Title: Translocation protein SEC62 (At3g20920) in Arabidopsis thaliana

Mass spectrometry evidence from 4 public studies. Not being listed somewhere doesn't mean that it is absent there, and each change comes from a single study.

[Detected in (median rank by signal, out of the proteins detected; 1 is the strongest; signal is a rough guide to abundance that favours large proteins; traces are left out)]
  root [no. 1500 of 7100 (2 studies, 480 to 2500)]

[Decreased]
  72 h white light vs 0 h (etiolated) — whole seedlings of Arabidopsis thaliana Col-0 grown 3 days in the dark — 3.1× (n=3)
  nitrogen starvation vs control with nitrogen, in atg7 knockout — Arabidopsis thaliana plants — 2.9× (n=4)